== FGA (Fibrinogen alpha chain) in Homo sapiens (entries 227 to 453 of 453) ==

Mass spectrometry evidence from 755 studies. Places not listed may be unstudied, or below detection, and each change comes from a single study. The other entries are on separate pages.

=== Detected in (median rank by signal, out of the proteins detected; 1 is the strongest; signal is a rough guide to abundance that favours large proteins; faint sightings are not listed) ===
- brain parenchyma [rank 260 of 570 (1 study)]
- skeletal muscle fibers [rank 520 of 2200 (7 studies, 270 to 730)]
- peripheral blood mononuclear cells [rank 860 of 5500 (2 studies, 140 to 1600)]
- exocrine pancreas [rank 960 of 6700 (1 study)]
- interventricular septum [rank 870 of 5400 (1 study)]
- CD4+CCR6+ T cells [rank 830 of 5000 (1 study)]
- frontal cortex [rank 710 of 3500 (6 studies, 230 to 1600)]
- prefrontal cortex [rank 960 of 5100 (2 studies, 420 to 1500)]
- intestine [rank 670 of 2400 (2 studies, 24 to 1300)]
- gastric tumor stroma [rank 560 of 1500 (1 study)]
- dental pulp [rank 470 of 870 (1 study)]
- lung airway cells [rank 620 of 1500 (1 study)]
- Huh7 xenograft tumor (Homo sapiens with Mus musculus) [rank 1100 of 4400 (1 study)]
- testis [rank 730 of 2000 (1 study)]
- occipital cortex [rank 1000 of 3800 (1 study)]
- cerebral cortex [rank 1200 of 5500 (5 studies, 490 to 2000)]
- substantia nigra [rank 1000 of 3400 (2 studies, 970 to 1100)]
- small airway [rank 980 of 2600 (1 study)]
- HepaRG cells [rank 890 of 2100 (2 studies, 340 to 1400)]
- medulla oblongata [rank 1000 of 2900 (1 study)]
- temporal cortex [rank 1400 of 4800 (2 studies, 1200 to 1500)]
- blood neutrophils [rank 1300 of 4000 (5 studies, 85 to 3300)]
- peripheral blood leukocytes [rank 1300 of 4100 (1 study)]
- dentate gyrus [rank 1500 of 4900 (1 study)]
- gastric tumor tissue immune cells [rank 900 of 1600 (1 study)]
- sensorimotor cortex [rank 1300 of 3200 (1 study)]
- memory T cells [rank 1700 of 5500 (1 study)]
- frontal lobe [rank 1300 of 3000 (1 study)]
- middle temporal gyrus [rank 1400 of 3200 (1 study)]
- temporal lobe [rank 1600 of 3800 (1 study)]
- pancreatic islets [rank 1800 of 5200 (2 studies, 1100 to 2600)]
- peripheral blood leukemia cells [rank 1900 of 5600 (3 studies, 1100 to 2200)]
- low-density neutrophils [rank 1500 of 3100 (1 study)]
- placenta [rank 1000 of 1600 (3 studies, 39 to 1100)]
- AML blasts [rank 1900 of 5000 (1 study)]
- parietal cortex [rank 1700 of 3700 (1 study)]
- Purkinje cells [rank 1600 of 3400 (1 study)]
- colon goblet cells [rank 2400 of 6800 (1 study)]
- peripheral blood AML blasts [rank 2200 of 5500 (1 study)]
- neutrophils [rank 1800 of 2900 (1 study)]
- mobilized peripheral blood CD34+ cells [rank 3200 of 8300 (1 study)]
- Huh7 cells (Homo sapiens with Severe acute respiratory syndrome coronavirus 2) [rank 2400 of 4200 (1 study)]
- Ewing sarcoma xenograft tumors (Homo sapiens with Mus musculus) [rank 3200 of 5600 (1 study)]
- mesenchymal stem cells [rank 4400 of 7500 (1 study)]

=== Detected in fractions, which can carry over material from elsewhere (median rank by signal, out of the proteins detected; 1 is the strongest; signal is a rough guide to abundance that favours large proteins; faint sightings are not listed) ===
- wound fluid, peptide fraction (<30 kDa filtrate) [rank 1 of 840 (1 study)]
- platelets, secretome [rank 3 of 1900 (1 study)]
- blood serum, peptide fraction [rank 1 of 140 (1 study)]
- blood plasma, bead-enriched proteins [rank 2 of 240 (1 study)]
- leukocyte- and platelet-rich fibrin, culture medium [rank 4 of 900 (1 study)]
- blood plasma, extracellular vesicles [rank 5 of 730 (17 studies, middle half 3 to 16)]
- wound fluid, peptides below 30 kDa [rank 2 of 110 (1 study)]
- stomach, ultrafiltrate below 10 kDa [rank 9 of 1700 (1 study)]
- ascites, extracellular vesicles [rank 14 of 1600 (2 studies, 6 to 21)]
- atherosclerotic plaque, culture medium [rank 8 of 470 (1 study)]
- hemodialysis filter membrane eluate, eluate [rank 12 of 1000 (1 study)]
- blood plasma, extracellular vesicles (Homo sapiens with Mycobacterium tuberculosis) [rank 5 of 140 (1 study)]
- breast adipose tissue, extracellular vesicles [rank 20 of 2300 (1 study)]
- breast, extracellular matrix [rank 11 of 540 (1 study)]
- pericardial fluid, depleted of abundant proteins [rank 10 of 380 (1 study)]
- blood plasma, extracellular vesicles (Homo sapiens with Leishmania infantum) [rank 10 of 300 (1 study)]
- palmar fascia, decellularized extracellular matrix [rank 12 of 430 (1 study)]
- ascites, depleted of abundant proteins [rank 12 of 420 (1 study)]
- brain tumor, extracellular matrix [rank 11 of 340 (1 study)]
- blood plasma, extracellular vesicles (Mus musculus with Homo sapiens with Plasmodium vivax) [rank 10 of 250 (1 study)]
- brain microvessels, microvessels [rank 26 of 1600 (1 study)]
- kidney machine perfusate, depleted of abundant proteins [rank 16 of 600 (1 study)]
- placenta, extracellular matrix [rank 24 of 1100 (1 study)]
- platelet releasate, secreted proteins [rank 12 of 170 (1 study)]
- lung scaffold, decellularized extracellular matrix [rank 21 of 480 (1 study)]
- aortic valve, core matrisome extract [rank 26 of 740 (1 study)]
- appendix, lysosome-enriched fraction [rank 45 of 2100 (1 study)]
- cerebrospinal fluid, extracellular vesicles [rank 35 of 1300 (1 study)]
- bronchoalveolar lavage fluid, depleted of abundant proteins [rank 43 of 1700 (1 study)]
- cerebral cortex, microvessels [rank 82 of 6100 (1 study)]
- glioblastoma CUSA fluid, <10 kDa fraction [rank 8 of 57 (1 study)]
- blood plasma, low molecular weight peptides [rank 6 of 26 (1 study)]
- ascites, soluble fraction [rank 24 of 380 (1 study)]
- left ventricle, extracellular matrix [rank 18 of 190 (1 study)]
- lung, insoluble fraction [rank 50 of 1400 (1 study)]
- skin, soluble ECM extract [rank 36 of 700 (1 study)]
- skin, cellular extract [rank 55 of 1500 (1 study)]
- blood plasma, depleted of abundant proteins [rank 34 of 540 (36 studies, middle half 24 to 87)]
- cerebrospinal fluid, depleted of abundant proteins [rank 56 of 1500 (2 studies, 49 to 63)]
- blood plasma, perchloric acid-soluble fraction [rank 38 of 660 (1 study)]
- cerebellum, extracellular matrix [rank 30 of 390 (1 study)]
- synovial fluid, depleted of abundant proteins [rank 32 of 350 (1 study)]
- lung, extracellular matrix [rank 32 of 320 (1 study)]
- Brodmann area 39 cortex, sarkosyl-insoluble fraction [rank 76 of 1200 (1 study)]
- brain, extracellular matrix [rank 77 of 1200 (1 study)]
- liver, microsomes [rank 140 of 3800 (1 study)]
- saliva, extracellular vesicles [rank 66 of 900 (2 studies, 21 to 110)]
- cingulate gyrus, sarkosyl-insoluble fraction [rank 74 of 1100 (1 study)]
- carotid atherosclerotic plaque, extracellular vesicles [rank 72 of 980 (2 studies, 71 to 72)]
- cerebrospinal fluid, bead-enriched fraction [rank 68 of 880 (1 study)]
- liver, low-speed pellet [rank 150 of 3600 (1 study)]
- bone marrow, extracellular vesicles [rank 76 of 950 (1 study)]
- hippocampus, extracellular matrix [rank 59 of 500 (1 study)]
- amniotic fluid, depleted of abundant proteins (Homo sapiens with Human cytomegalovirus) [rank 83 of 960 (1 study)]
- prefrontal cortex, extracellular matrix [rank 50 of 350 (1 study)]
- amniotic fluid, extracellular vesicles [rank 170 of 3400 (2 studies, 110 to 220)]
- blood serum, pH 7 aqueous phase fraction [rank 38 of 170 (1 study)]
- blood plasma, HDL [rank 41 of 200 (1 study)]
- angular gyrus, sarkosyl-insoluble fraction [rank 260 of 7500 (1 study)]
- HepG2 cells, culture medium [rank 100 of 1100 (1 study)]
- CD138+ myeloma plasma cells, cell surface [rank 73 of 510 (1 study)]
- platelets, extracellular vesicles [rank 78 of 570 (2 studies, 23 to 130)]
- cerebral cortex, sarkosyl-insoluble fraction [rank 140 of 1800 (1 study)]
- aortic valve, extracellular vesicles [rank 99 of 900 (1 study)]
- blood serum, pH 11 aqueous phase fraction [rank 45 of 180 (1 study)]
- salivary pellicle, 3-min pellicle [rank 67 of 350 (1 study)]
- metastatic melanoma tissue, extracellular vesicles [rank 280 of 6000 (1 study)]
- placenta, culture medium [rank 81 of 490 (1 study)]
- aqueous humor, depleted of abundant proteins [rank 92 of 530 (1 study)]
- omentum, extracellular matrix [rank 110 of 730 (1 study)]
- parietal cortex, extracellular matrix [rank 98 of 590 (1 study)]
- liver, RIPA-insoluble fraction [rank 170 of 1600 (1 study)]
- primary hepatocytes, culture medium [rank 130 of 870 (1 study)]
- blood serum, depleted of abundant proteins [rank 93 of 440 (18 studies, middle half 46 to 110)]
- stomach, ultrafiltrate fraction (<10 kDa) [rank 91 of 410 (1 study)]
- aorta, heparin cation exchange peak [rank 200 of 1900 (1 study)]
- liver, mitochondria [rank 100 of 480 (1 study)]
- urine, extracellular vesicles [rank 130 of 800 (8 studies, middle half 68 to 190)]
- frontal cortex, sarkosyl-insoluble fraction [rank 220 of 2100 (1 study)]
- aorta, whole extract [rank 180 of 1200 (1 study)]
- blood, depleted of abundant proteins [rank 180 of 1100 (1 study)]
- glomerulus, extracellular matrix-enriched fraction [rank 180 of 1100 (1 study)]
- gastric mucus, mucus [rank 170 of 970 (1 study)]
- frontal cortex, aggregate-depleted supernatant [rank 220 of 1500 (1 study)]
- dermis, salt-extractable matrix [rank 140 of 640 (1 study)]
- white matter, extracellular vesicles [rank 340 of 3500 (1 study)]
- lung, soluble fraction [rank 280 of 2300 (1 study)]
- endometrial tumor, extracellular vesicles [rank 180 of 900 (1 study)]
- aorta, anion exchange late peak [rank 210 of 1200 (1 study)]
- subventricular zone, extracellular matrix [rank 170 of 700 (1 study)]
- brain, total lysate [rank 240 of 1100 (1 study)]
- brain, sarkosyl-insoluble fraction [rank 380 of 2500 (1 study)]
- frontal cortex, high-speed pellet [rank 270 of 1100 (1 study)]
- lung, extracellular vesicles [rank 370 of 1800 (1 study)]
- hippocampus, lysis buffer extract [rank 570 of 4300 (1 study)]
- retina, lysis buffer extract [rank 650 of 4400 (1 study)]
- hippocampus, RIPA buffer extract [rank 680 of 4200 (1 study)]
- liver, RIPA-soluble fraction [rank 500 of 2200 (1 study)]
- kidney tubulointerstitium, extracellular matrix-enriched fraction [rank 430 of 1500 (1 study)]
- plasma cells, cell surface [rank 750 of 3500 (1 study)]
- spinal cord, synaptoneurosomes [rank 1000 of 5500 (1 study)]
- retina, RIPA buffer extract [rank 1100 of 4600 (1 study)]
- cerebral cortex, synaptoneurosomes [rank 1400 of 5400 (1 study)]

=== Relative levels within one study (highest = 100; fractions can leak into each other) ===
- hepatocytes 100, Kupffer cells 28, hepatic stellate cells 1
- spinal cord 100, cerebellar cortex 62, dorsal subventricular zone 46, lateral ganglionic eminence 43, down to cerebral cortex 13
- white adipose tissue 100, stromal vascular fraction 9, adipocytes 5
- fractions of blood plasma: whole 100, extracellular vesicles 60, depleted of abundant proteins 1
- gastric tumor stroma 100, gastric tumor tissue immune cells 48, gastric tumor tissue 29
- fractions of aorta: whole extract 100, anion exchange late peak 58, anion exchange early peak 21

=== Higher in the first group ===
- Alzheimer's disease vs age-matched controls [angular gyrus of human brain, sarkosyl-insoluble fraction]: 1.6x (n=44)
- Crohn's disease affected area vs control [ascending colon biopsies from pediatric patients]: 3.3x (n=32)
- ulcerative colitis affected area vs control [ascending colon biopsies from pediatric patients]: 2.1x (n=30)
- COVID-19 pneumonia vs healthy donors [Top14 abundant-protein-depleted blood plasma from adult humans]: 3.2x (n=10)
- MIS-C acute stage vs febrile viral infection [blood plasma of children]: 1.7x (n=16)
- dilated cardiomyopathy vs healthy controls [blood plasma of adult humans depleted of 14 abundant proteins]: 1.6x (n=25)
- 1 month after liposomal amphotericin B treatment vs active disease before treatment [plasma-derived extracellular vesicles from patients with visceral leishmaniasis]: 2.7x (n=3, technical repeats)
- preterm vs term birth, on day 1 of life [circulating extracellular vesicles from blood plasma of preterm neonates vs circulating extracellular vesicles from blood plasma of term neonates]: 1.5x (n=5)
- third trimester vs first trimester, unassisted conception [blood plasma of women with a live birth after infertility]: 2x (n=4)
- severe vs mild COVID-19 [extracellular vesicles isolated from human blood plasma]: 2.1x (n=8)
- subacute spinal cord injury vs uninjured [blood plasma of adult humans]: 1.5x (n=15)
- myasthenia gravis vs healthy controls [serum of human donors]: 44x (n=6)
- development group (neonates and infants) vs children and adults [brain microvessels isolated from post-mortem human cortex]: 2.6x (n=10)
- 0.1% blood spike-in vs no blood [cerebrospinal fluid from human donors]: 2.1x (n=4)
- subarachnoid hemorrhage vs control [cerebrospinal fluid from human patients]: 3.6x (n=4)
- colorectal cancer vs adenoma [colorectal carcinoma tissue vs colorectal adenoma tissue]: 1.7x (n=30)
- eosinophilic esophagitis vs healthy control [esophageal epithelial biopsies from adults]: 2.2x (n=10)
- cerebral amyloid angiopathy vs non-demented controls (Braak 0-3) [frontal cortex tissue homogenates from human donors]: 1.7x (n=5)
- aneurysm tissue without thrombus vs control aorta [infrarenal abdominal aorta tissue from human adults]: 3.4x (n=5)
- Crohn's disease vs healthy control [intestinal biopsies (ileum or colon) from newly diagnosed, treatment-naive patients and healthy controls]: 2.9x (n=67)
- pancreatic ductal adenocarcinoma vs normal [formalin-fixed paraffin-embedded pancreas tissue from people]: 2.7x (n=9)
- elderly vs young adults [platelet-rich plasma from healthy human volunteers, depleted of high-abundance proteins]: 2.5x (n=6)
- skin incision vs contralateral non-incised skin [skin biopsies of human volunteers]: 2x (n=21)
- 2 days after wounding vs 1 day after wounding [full-thickness skin biopsies from leg wounds of healthy older adults]: 2.4x (n=14)
- 7 days after wounding vs 1 day after wounding [full-thickness skin biopsies from leg wounds of healthy older adults]: 2.4x (n=14)
- semantic dementia vs non-demented controls [laser-microdissected grey matter of temporal cortex from human post-mortem brain]: 2.2x (n=22)
- CKD stage 5 vs healthy controls [urine of adult people]: 5.7x (n=6)
- CKD stage 5 vs CKD stage 1 [urine of adult people]: 8x (n=9)
- recipients 4 weeks after transplantation vs donors before transplantation [urine of people in living kidney transplantation]: 5x (n=23)
- reconditioning with whole blood vs decellularized [tissue-engineered human veins]: 4.5x (n=15)
- MS chronic inactive lesion vs control white matter [laser-microdissected formalin-fixed post-mortem human brain tissue]: 11x (n=3)

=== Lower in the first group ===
- adrenocortical tumour vs normal adrenal tissue [adrenal gland tissue from children]: 2.7x (n=32)
- MIS-C fully recovered vs MIS-C acute stage [blood plasma of children]: 1.7x (n=8)
- activated platelet-rich plasma vs platelet-poor plasma [blood plasma fractions of elderly patients after depletion of abundant proteins]: 2.3x (n=32)
- 7 days storage vs immediate processing, citrate tube [large extracellular vesicles isolated from blood plasma of healthy adults]: 7.5x (n=3)
- serum vs plasma [blood serum from human donors vs blood plasma from human donors]: 54x (n=72)
- 3 months postpartum vs third trimester of pregnancy [serum from mothers in a mother-infant cohort]: 1.9x (n=22)
- triple-negative breast tumor vs matched adjacent non-tumor tissue [surgically resected breast tissue from patients with triple-negative breast cancer]: 4.3x (n=9)
- ulipristal acetate (12 weeks) vs before treatment [laser-capture microdissected lobular epithelium and peri-lobular stroma from breast tissue of premenopausal women]: 2.8x (n=4)
- primary colorectal carcinoma vs normal adjacent mucosa [colon tissue of patients with metastatic colorectal cancer]: 3.4x (n=4)
- low-dose deoxynivalenol vs DMSO vehicle [differentiated human HepaRG hepatocyte-like cells]: 3.5x (n=4)
- middle-dose deoxynivalenol vs DMSO vehicle [differentiated human HepaRG hepatocyte-like cells]: 4.5x (n=4)
- serum-free substitute vs fetal bovine serum at seeding, 3 weeks culture [3D spheroids of primary human hepatocytes]: 1.7x (n=4)
- severe alcohol-related hepatitis vs healthy liver [RIPA-insoluble protein fraction of human liver tissue]: 2.1x (n=11)
- lung adenocarcinoma vs matched adjacent normal lung [surgically resected lung tissue from lung adenocarcinoma patients]: 3x (n=22)
- lung tumor vs normal tumor-adjacent tissue [lung tissue of non-small cell lung cancer patients]: 2.2x (n=25)
- interleukin-6 plus diclofenac vs interleukin-6 alone (6 h) [primary human hepatocytes in culture]: 2.1x (n=3)
- prostate cancer (all five grades pooled) vs benign prostatic hyperplasia [prostate tissue from men after radical prostatectomy]: 2.2x (n=5)
- blood frozen at -80 °C for 21 days vs fresh, extruded vesicles [erythrocyte membrane vesicles extruded from ghosts of human donor erythrocytes]: 6.2x (n=3)
- psoriatic lesional skin vs healthy skin [skin biopsies of human volunteers and psoriasis patients]: 1.9x (n=5)
- abrocitinib 4 weeks vs before treatment, lesional skin [skin tape strips from adults with moderate-to-severe atopic dermatitis, abrocitinib arm]: 3.6x (n=11)

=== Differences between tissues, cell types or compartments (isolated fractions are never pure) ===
- anion exchange early peak vs protein extract [guanidine-HCl extracts of thoracic aortic aneurysm tissue from patients]: 4.3x lower (n=3)
- anion exchange late peak vs early peak [guanidine-HCl extracts of thoracic aortic aneurysm tissue from patients]: 2.8x higher (n=3)
- EV-rich SEC fraction vs bulk protein SEC fraction [Homo sapiens ascites]: 1.8x higher (n=12)
- extracellular vesicles vs neat plasma [Homo sapiens blood plasma]: 2.3x higher (n=2, technical repeats)
- density fraction 8 vs fraction 1 [extracellular vesicles isolated by density gradient from postmortem brain tissue of individuals with Alzheimer's disease]: 2.2x lower (n=5)
- immune-enriched vs tumor-enriched cellular neighborhood [archival FFPE triple-negative breast cancer tissue, laser-microdissected cellular neighborhoods]: 11x higher (n=4)
- artery vs adjacent parenchyma, non-demented control [Homo sapiens]: 4.3x higher (n=4)
- isolated cerebral vessels vs bulk cortical tissue [cortical brain tissue of healthy adult humans]: 5.3x higher (n=4)
- extracellular vesicles vs input CSF [Homo sapiens cerebrospinal fluid]: 3.9x higher (n=2, technical repeats)
- dermal interstitial fluid vs blood plasma [Homo sapiens]: 160x lower (n=5)
- tumor cell regions vs cancer-associated fibroblast regions [Homo sapiens]: 3.4x lower (n=3)
- yellow vs red HAVOC partition [FFPE IDH-wild-type glioblastoma tissue sections]: 3.4x higher (n=3)
- hepatic stellate cells vs hepatocytes [Homo sapiens]: 100x lower (n=3)
- islets vs exocrine tissue, non-pregnant [Homo sapiens]: 2.9x lower (n=6)
- stroma vs tumor epithelium [Homo sapiens]: 11x higher (n=15)
- tumor cell compartment vs stroma compartment, primary tumor [Homo sapiens]: 4.7x lower (n=12)
- subacromial bursa vs supraspinatus tendon [Homo sapiens]: 3.8x lower (n=7)
- synovial fluid vs blood plasma [Homo sapiens]: 2.8x lower (n=9)
- visceral vs subcutaneous adipose tissue [Homo sapiens]: 2x lower (n=32)
- whole adipose tissue vs stromal vascular fraction [Homo sapiens]: 11x higher (n=7)

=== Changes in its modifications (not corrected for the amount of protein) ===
- S297 phosphorylation (P02671): CRP-XL (10 µg/ml, 5 min) vs resting [washed blood platelets from healthy adult volunteers]: 1.3x lower (n=5)
- S299 phosphorylation (P02671): CRP-XL (10 µg/ml, 5 min) vs resting [washed blood platelets from healthy adult volunteers]: 1.3x lower (n=5)
- S485 phosphorylation (P02671): CRP-XL (10 µg/ml, 5 min) vs resting [washed blood platelets from healthy adult volunteers]: 2.3x lower (n=5)